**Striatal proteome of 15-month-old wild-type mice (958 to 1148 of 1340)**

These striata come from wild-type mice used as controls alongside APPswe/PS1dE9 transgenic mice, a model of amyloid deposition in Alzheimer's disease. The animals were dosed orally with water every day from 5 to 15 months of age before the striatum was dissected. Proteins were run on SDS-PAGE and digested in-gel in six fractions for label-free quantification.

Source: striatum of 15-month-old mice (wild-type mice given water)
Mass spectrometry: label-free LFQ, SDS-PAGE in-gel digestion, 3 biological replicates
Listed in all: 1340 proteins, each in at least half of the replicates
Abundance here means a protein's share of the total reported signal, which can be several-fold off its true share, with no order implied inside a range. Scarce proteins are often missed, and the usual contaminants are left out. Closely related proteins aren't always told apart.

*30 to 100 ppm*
Ablim2
Acsbg1
Adam23
Adgrl1
Adss2
Akr1b8
Arl3
Atp2b4
Blvrb
Cab39
Cacybp
Camk1d
Capn2
Clic4
Clip2
Cntfr
Cops6
Cops7a
Coro2b
Cul3
Ddx1
Ddx3y
Dlgap3
Dync1i1
Eef1b
Eif4a1
Eif4b
Eif4e
Elavl1
Eloc
Enoph1
Eps15l1
Fdps
Fkbp4
G3bp2
Gdap1l1
Gpc1
Gps1
Grm3
Gspt1/Gspt2
Guk1
Hepacam
Hgs
Hnrnpab
Hnrnpr
Inpp4a
Ipo5
Kbtbd11
Kctd12
Kif2a
Kif5b
Lancl1
Lingo1
Lmnb2
Lrrc57
Macf1
Maoa
Map2k4
Mat2b
Mcu
Mecp2
Mob4
Mpst
Mthfd1
Myh9
Myo18a
Naca
Nckipsd
Ndufb3
Nnt
Pak3
Pcdh1
Pdia6
Pgam2
Phyhipl
Pi4ka
Plcl2
Pld3
Pls3
Pmm1
Ppm1a
Ppme1
Ppp2r5e
Ppt1
Prkcsh
Psip1
Psmb3
Psmc6
Psmd14
Psmd6
Psmd7
Rab6b
Rad23b
Relch
Rnh1
Rpl10a
Rpl17
Rpl23
Rpl35
Rpl8
Rps11
Rps23
Rps26
Sdhc
Sec31a
Selenbp1/Selenbp2
Serbp1
Sfxn1
Smpd3
Snrpd3
Snx1
Srsf3
Strap
Thop1
Tspan7
Ube2k
Ube2m
Ube2o
Usp7
Wars1
Wbp2
Wdr47

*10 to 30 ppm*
Actr3b
Adh5
Agap3
Arrb1
Atad3a
Cacna2d2
Cd200
Cd82
Cdh2
Cnr1
Cntn2
Copb1
Cpne6
Cracdl
Csde1
Csnk2a2
Cyld
Dbt
Efr3b
Eif3a
Eprs1
Fbxo2
Fkbp8
Gars1
Gprin3
Hnrnph2
Ilf2
Kcna2/Kcna1/Kcna3
Kiaa0513
Lmnb1
Maob
Map2k2
Map6d1
Mtcl3
Myl12b/Myl9
Nars1
Nrxn1
Pacsin2
Pgd
Pip4k2a
Prkca
Prxl2b
Psmc2
Psmc3
Psmd1
Psmd4
Ptbp2
Ptk2b
Rap2a
Rasal1
Rasgrp2
Rpl23a
Rpl32
Rpl6
Serpinb1a
Sfxn5
Slc18a2
Slc44a1
Slc6a17
Slk
Stxbp5
Sugt1
Syt2
Tpd52l2
Txnrd1
Uchl3/Uchl4
Usp9x
Vcl
Wipf3